Title: Proteins captured with surface-labelled HaloTag-Neuropilin-1 from human umbilical cord endothelial cells at 4 °C

Neuropilin-1 (NRP1) is a co-receptor for VEGF-A and class 3 semaphorins that is needed for blood vessel development, and it also helps internalize adhesion receptors. Primary human endothelial cells from umbilical cords were made to express NRP1 with a HaloTag on its extracellular N-terminus. The tag was then covalently labelled on the cell surface at 4 °C, where endocytosis is blocked, using a membrane-impermeable biotin-chloroalkane ligand. Biotinylated complexes were pulled down on streptavidin and compared with pull-downs from the same cells left unlabelled.

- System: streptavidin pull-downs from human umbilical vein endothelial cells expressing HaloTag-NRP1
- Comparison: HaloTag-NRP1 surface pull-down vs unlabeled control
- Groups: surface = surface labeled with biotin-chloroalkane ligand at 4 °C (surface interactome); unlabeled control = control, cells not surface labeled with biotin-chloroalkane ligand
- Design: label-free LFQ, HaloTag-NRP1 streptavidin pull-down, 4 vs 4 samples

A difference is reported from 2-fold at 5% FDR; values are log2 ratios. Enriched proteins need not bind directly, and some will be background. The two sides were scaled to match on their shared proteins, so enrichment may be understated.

Of 1143 proteins tested, 1 was enriched.

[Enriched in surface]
- NRP1 [+6.4]

Neuropilin-1 itself, the bait, is by far the most strongly enriched protein, confirming that capture worked. The tagged construct is mouse Nrp1, so the signal comes from peptides that mouse and human NRP1 share.